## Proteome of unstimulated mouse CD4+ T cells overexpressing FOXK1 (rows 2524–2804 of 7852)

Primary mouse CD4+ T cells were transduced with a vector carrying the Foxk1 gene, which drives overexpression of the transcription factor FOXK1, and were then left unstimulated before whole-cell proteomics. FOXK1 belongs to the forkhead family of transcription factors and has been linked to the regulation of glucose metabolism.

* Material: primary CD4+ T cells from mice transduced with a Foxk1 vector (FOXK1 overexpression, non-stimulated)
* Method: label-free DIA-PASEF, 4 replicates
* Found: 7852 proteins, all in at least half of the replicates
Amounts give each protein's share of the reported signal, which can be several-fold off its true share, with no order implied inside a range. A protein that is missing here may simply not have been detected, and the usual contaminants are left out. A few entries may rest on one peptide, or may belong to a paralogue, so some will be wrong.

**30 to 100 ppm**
Aaas (Aladin); Aamp (Angio-associated migratory protein); Abcd1 (ATP-binding cassette sub-family D member 1); Abraxas2 (BRISC complex subunit Abraxas 2); Acaca (Acetyl-CoA carboxylase 1); Acbd3 (Golgi resident protein GCP60); Acy1 (N-acyl-aliphatic-L-amino acid amidohydrolase); Agpat3 (1-acyl-sn-glycerol-3-phosphate acyltransferase gamma); Agps (Alkyldihydroxyacetonephosphate synthase, peroxisomal); Ahctf1 (Protein ELYS); Alad (Delta-aminolevulinic acid dehydratase); Aldh16a1 (Aldehyde dehydrogenase family 16 member A1); Aldh4a1 (Delta-1-pyrroline-5-carboxylate dehydrogenase, mitochondrial); Anapc7 (Anaphase-promoting complex subunit 7); Ankfy1 (Rabankyrin-5); Ankrd46 (Ankyrin repeat domain-containing protein 46); Apaf1 (Apoptotic protease-activating factor 1); Arfgap1 (ADP-ribosylation factor GTPase-activating protein 1); Arhgap11a (Rho GTPase-activating protein 11A); Arih1 (E3 ubiquitin-protein ligase ARIH1); Arl1 (ADP-ribosylation factor-like protein 1); Atad2 (ATPase family, AAA domain containing 2); Atg7 (Ubiquitin-like modifier-activating enzyme ATG7); Atp2b1 (Plasma membrane calcium-transporting ATPase 1); Atp6v1d (V-type proton ATPase subunit D); Bnip1 (Vesicle transport protein SEC20); Bphl (Serine hydrolase BPHL); Brd2 (Bromodomain-containing protein 2); Camk4 (Calcium/calmodulin-dependent protein kinase IV); Carhsp1 (Calcium-regulated heat stable protein 1).
Carnmt1 (Carnosine N-methyltransferase); Cc2d1b (Coiled-coil and C2 domain-containing protein 1B); Ccdc12 (Coiled-coil domain-containing protein 12); Ccdc43 (Coiled-coil domain-containing protein 43); Ccdc50 (Coiled-coil domain-containing protein 50); Ccdc6 (Coiled-coil domain-containing protein 6); Ccdc88b (Coiled-coil domain-containing protein 88B); Cdca7l (Cell division cycle-associated 7-like protein); Cdk19 (Cyclin-dependent kinase 19); Cds2 (Phosphatidate cytidylyltransferase 2); Chtf18 (CTF18, chromosome transmission fidelity factor 18); Ciao1 (Probable cytosolic iron-sulfur protein assembly protein CIAO1); Cit (Citron Rho-interacting kinase); Cks1b (Cyclin-dependent kinases regulatory subunit 1); Clasrp (CLK4-associating serine/arginine rich protein); Cluh (Clustered mitochondria protein homolog); Cnot9 (CCR4-NOT transcription complex subunit 9); Cog7 (Conserved oligomeric Golgi complex subunit 7); Commd3 (COMM domain-containing protein 3); Cops7b (COP9 signalosome complex subunit 7b); Cpsf4 (Cleavage and polyadenylation specificity factor subunit 4); Creld2 (Protein disulfide isomerase Creld2); Csnk2a2 (Casein kinase II subunit alpha'); Ctsa (Carboxypeptidase); Cul5 (Cullin-5); Cwf19l1 (CWF19-like protein 1); Dcaf13 (DDB1- and CUL4-associated factor 13); Dcaf7 (DDB1- and CUL4-associated factor 7); Dctn5 (Dynactin subunit 5); Dcun1d1 (DCN1-like protein 1).
Ddx20 (Probable ATP-dependent RNA helicase DDX20); Ddx24 (ATP-dependent RNA helicase DDX24); Ddx50 (ATP-dependent RNA helicase DDX50); Ddx51 (ATP-dependent RNA helicase DDX51); Derl1 (Derlin-1); Dglucy (D-glutamate cyclase); Dhx30 (ATP-dependent RNA helicase DHX30); Dimt1 (Dimethyladenosine transferase); Dnajc13 (DnaJ heat shock protein family (Hsp40) member C13); Dock11 (Dedicator of cytokinesis protein 11); Dr1 (Protein Dr1); Eef1akmt1 (EEF1A lysine methyltransferase 1); Ehd4 (EH domain-containing protein 4); Eif1ad (Probable RNA-binding protein EIF1AD); Eif2b2 (Translation initiation factor eIF2B subunit beta); Eif2d (Eukaryotic translation initiation factor 2D); Elf4 (ETS-related transcription factor Elf-4); Emc3 (ER membrane protein complex subunit 3); Emc4 (ER membrane protein complex subunit 4); Enoph1 (Enolase-phosphatase E1); Epn1 (Epsin-1); Espn (Espin); Exosc3 (Exosome complex component RRP40); Fli1 (Friend leukemia integration 1 transcription factor); Fntb (Protein farnesyltransferase subunit beta); Gak (Cyclin-G-associated kinase); Galnt1 (Polypeptide N-acetylgalactosaminyltransferase 1); Galnt7 (N-acetylgalactosaminyltransferase 7); Gdi1 (Rab GDP dissociation inhibitor alpha); Gga1 (ADP-ribosylation factor-binding protein GGA1).
Gimap1 (GTPase, IMAP family member 1); Gng5 (Guanine nucleotide-binding protein G(I)/G(S)/G(O) subunit gamma-5); Gpaa1 (GPI-anchor transamidase component GPAA1); Gpkow (G-patch domain and KOW motifs-containing protein); Grwd1 (Glutamate-rich WD repeat-containing protein 1); Gsk3a (Glycogen synthase kinase-3 alpha); Gsk3b (Glycogen synthase kinase-3 beta); Gspt2 (Eukaryotic peptide chain release factor GTP-binding subunit ERF3B); Gtf2e2 (General transcription factor IIE subunit 2); Gys1 (Glycogen [starch] synthase, muscle); Hdac7 (Histone deacetylase 7); Helb (DNA helicase B); Hibch (3-hydroxyisobutyryl-CoA hydrolase, mitochondrial); Hirip3 (HIRA-interacting protein 3); Hmgcs1 (Hydroxymethylglutaryl-CoA synthase, cytoplasmic); Hsdl1 (Inactive hydroxysteroid dehydrogenase-like protein 1); Huwe1 (E3 ubiquitin-protein ligase HUWE1); Iars2 (Isoleucine--tRNA ligase, mitochondrial); Icos (Inducible T-cell costimulator); Igf2r (Cation-independent mannose-6-phosphate receptor); Il2rg (Cytokine receptor common subunit gamma); Inpp4b (phosphatidylinositol-3,4-bisphosphate 4-phosphatase); Ints1 (Integrator complex subunit 1); Ints11 (Integrator complex subunit 11); Ints3 (Integrator complex subunit 3); Irf4 (Interferon regulatory factor 4); Itgb3 (Integrin beta-3); Jagn1 (Protein jagunal homolog 1); Kif22 (Kinesin-like protein KIF22); Klhdc4 (Kelch domain containing 4).
Kntc1 (Kinetochore-associated protein 1); Larp4b (La-related protein 4B); Las1l (Ribosomal biogenesis protein LAS1L); Leo1 (RNA polymerase-associated protein LEO1); Lnpk (Endoplasmic reticulum junction formation protein lunapark); Lpxn (Leupaxin); Lrpap1 (Alpha-2-macroglobulin receptor-associated protein); Lrrc8c (Volume-regulated anion channel subunit LRRC8C); Malt1 (Mucosa-associated lymphoid tissue lymphoma translocation protein 1 homolog); Man1a1 (Mannosyl-oligosaccharide 1,2-alpha-mannosidase IA); Map1lc3b (Microtubule-associated protein 1 light chain 3 beta); Map2k3 (Dual specificity mitogen-activated protein kinase kinase 3); Mapk3 (Mitogen-activated protein kinase 3); Mapk9 (Mitogen-activated protein kinase 9); Mark2 (Serine/threonine-protein kinase MARK2); Mbd2 (Methyl-CpG-binding domain protein 2); Mcu (Calcium uniporter protein, mitochondrial); Mdc1 (Mediator of DNA damage checkpoint protein 1); Mdn1 (Midasin); Mdp1 (Magnesium-dependent phosphatase 1); Mmtag2 (Multiple myeloma tumor-associated protein 2 homolog); Mob3a (MOB kinase activator 3A); Morf4l1 (Mortality factor 4 like 1); Mphosph10 (U3 small nucleolar ribonucleoprotein protein MPP10); Mrpl15 (Large ribosomal subunit protein uL15m); Mrpl21 (Large ribosomal subunit protein bL21m); Mrpl34 (Large ribosomal subunit protein bL34m); Mrpl41 (Large ribosomal subunit protein mL41); Mrpl49 (Large ribosomal subunit protein mL49); Mrpl58 (Large ribosomal subunit protein mL62).
Mrps14 (Small ribosomal subunit protein uS14m); Mrps2 (Small ribosomal subunit protein uS2m); Mrps22 (Small ribosomal subunit protein mS22); Msi2 (RNA-binding protein Musashi homolog 2); Mvd (Diphosphomevalonate decarboxylase); Myef2 (Myelin expression factor 2); Naa20 (N-alpha-acetyltransferase 20); Nbeal2 (Neurobeachin-like protein 2); Ncaph2 (Condensin-2 complex subunit H2); Nck1 (SH2/SH3 adapter protein Nck1); Ncor1 (Nuclear receptor co-repressor 1); Ncor2 (Nuclear receptor co-repressor 2); Nde1 (Nuclear distribution protein nudE homolog 1); Ndufs6 (NADH dehydrogenase [ubiquinone] iron-sulfur protein 6, mitochondrial); Ndufs7 (NADH dehydrogenase [ubiquinone] iron-sulfur protein 7, mitochondrial); Ngly1 (Peptide-N(4)-(N-acetyl-beta-glucosaminyl)asparagine amidase); Nit1 (Deaminated glutathione amidase); Nlrx1 (NLR family member X1); Nol9 (Polynucleotide 5'-hydroxyl-kinase NOL9); Nosip (Nitric oxide synthase-interacting protein); Nptn (Neuroplastin); Nras (GTPase NRas); Nsdhl (Sterol-4-alpha-carboxylate 3-dehydrogenase, decarboxylating); Nt5c2 (Cytosolic purine 5'-nucleotidase); Nup37 (Nucleoporin Nup37); Oxa1l (Mitochondrial inner membrane protein OXA1L); Oxnad1 (Oxidoreductase NAD-binding domain-containing protein 1); Paox (Peroxisomal N(1)-acetyl-spermine/spermidine oxidase); Parp3 (Protein mono-ADP-ribosyltransferase PARP3); Pcbd2 (4a-hydroxytetrahydrobiopterin dehydratase).
Pcid2 (PCI domain-containing protein 2); Pdpr (Pyruvate dehydrogenase phosphatase regulatory subunit, mitochondrial); Pex14 (Peroxisomal membrane protein PEX14); Pfkm (ATP-dependent 6-phosphofructokinase, muscle type); Phax (Phosphorylated adapter RNA export protein); Plekho2 (Pleckstrin homology domain-containing family O member 2); Plk1 (Serine/threonine-protein kinase PLK1); Poldip2 (Polymerase delta-interacting protein 2); Polr2l (DNA-directed RNA polymerases I, II, and III subunit RPABC5); Pop1 (Processing of 1, ribonuclease P/MRP family, (S. cerevisiae)); Postn (Periostin); Ppan (Suppressor of SWI4 1 homolog); Ppil2 (RING-type E3 ubiquitin-protein ligase PPIL2); Ppm1a (Protein phosphatase 1A); Ppp1r9b (Neurabin-2); Ppp4r3a (Protein phosphatase 4 regulatory subunit 3A); Ppwd1 (Peptidylprolyl isomerase domain and WD repeat-containing protein 1); Prkag1 (5'-AMP-activated protein kinase subunit gamma-1); Prkcd (Protein kinase C delta type); Psme3ip1 (PSME3-interacting protein); Ptcd3 (Small ribosomal subunit protein mS39); Ptgr2 (Prostaglandin reductase 2); Ptk2b (Protein-tyrosine kinase 2-beta); Ptp4a2 (Protein tyrosine phosphatase type IVA 2); Pus10 (tRNA pseudouridine synthase Pus10); Pus7 (Pseudouridylate synthase 7 homolog); Rab5b (Ras-related protein Rab-5B); Rab9a (Ras-related protein Rab-9A); Rabggta (Geranylgeranyl transferase type-2 subunit alpha); Rala (Ras-related protein Ral-A).
Rcl1 (RNA 3'-terminal phosphate cyclase-like protein); Reps1 (RalBP1-associated Eps domain-containing protein 1); Rigi (Antiviral innate immune response receptor RIG-I); Rnaseh2a (Ribonuclease H2 subunit A); Rnf20 (E3 ubiquitin-protein ligase BRE1A); Rock1 (Rho-associated protein kinase 1); Rpp30 (Ribonuclease P protein subunit p30); Rwdd4 (RWD domain-containing protein 4); Scamp4 (Secretory carrier-associated membrane protein 4); Scrib (Protein scribble homolog); Sec23ip (Sec23 interacting protein); Serpinb1a (Leukocyte elastase inhibitor A); Serpind1 (Heparin cofactor 2); Sgpl1 (Sphingosine-1-phosphate lyase 1); Sh3glb1 (Endophilin-B1); Shc1 (SHC-transforming protein 1); Skic3 (Superkiller complex protein 3); Slk (STE20-like serine/threonine-protein kinase); Smap1 (Stromal membrane-associated protein 1); Sp1 (Transcription factor Sp1); Srpra (Signal recognition particle receptor subunit alpha); Ssr3 (Translocon-associated protein subunit gamma); Stag1 (Cohesin subunit SA-1); Stub1 (E3 ubiquitin-protein ligase CHIP); Stx4 (Syntaxin-4); Sugp1 (SURP and G-patch domain-containing protein 1); Supt4h1a/Supt4h1b (Transcription elongation factor SPT4-A); Syne2 (Nesprin-2); Taf9 (Transcription initiation factor TFIID subunit 9); Tapbpl (Tapasin-related protein).
Tbcd (Tubulin-specific chaperone D); Tbk1 (Serine/threonine-protein kinase TBK1); Tbrg4 (FAST kinase domain-containing protein 4); Tex30 (Testis-expressed protein 30); Tfip11 (Tuftelin-interacting protein 11); Thoc3 (THO complex subunit 3); Timm17b (Mitochondrial import inner membrane translocase subunit Tim17-B); Tmem30a (Cell cycle control protein 50A); Tmem9b (Transmembrane protein 9B); Tnip1 (TNFAIP3-interacting protein 1); Tpd52 (Tumor protein D52); Trappc1 (Trafficking protein particle complex subunit 1); Trappc4 (Trafficking protein particle complex subunit 4); Trim23 (E3 ubiquitin-protein ligase TRIM23); Trmt5 (tRNA (guanine(37)-N(1))-methyltransferase); Ttc4 (Tetratricopeptide repeat protein 4); Tubal3 (Tubulin alpha chain-like 3); Tubb2a (Tubulin beta-2A chain); Tubg1 (Tubulin gamma-1 chain); Tut4 (Terminal uridylyltransferase 4); Ubac2 (Ubiquitin-associated domain-containing protein 2); Ube2e3 (Ubiquitin-conjugating enzyme E2 E3); Ube2q1 (Ubiquitin-conjugating enzyme E2 Q1); Ubr4 (E3 ubiquitin-protein ligase UBR4); Ubr7 (Putative E3 ubiquitin-protein ligase UBR7); Ugp2 (UTP--glucose-1-phosphate uridylyltransferase); Unc13d (Protein unc-13 homolog D); Uqcrh (Cytochrome b-c1 complex subunit 6, mitochondrial); Utp3 (Something about silencing protein 10); Vac14 (Protein VAC14 homolog).
Wac (WW domain-containing adapter protein with coiled-coil); Wdr33 (pre-mRNA 3' end processing protein WDR33); Wdr55 (WD repeat-containing protein 55); Wrnip1 (ATPase WRNIP1); Wtap (Pre-mRNA-splicing regulator WTAP); Yju2b (Probable splicing factor YJU2B); Ythdc1 (YTH domain-containing protein 1); Zc3h4 (Zinc finger CCCH domain-containing protein 4); Zfp638 (Zinc finger protein 638); Znf281 (Zinc finger protein 281); Znf706 (Zinc finger protein 706).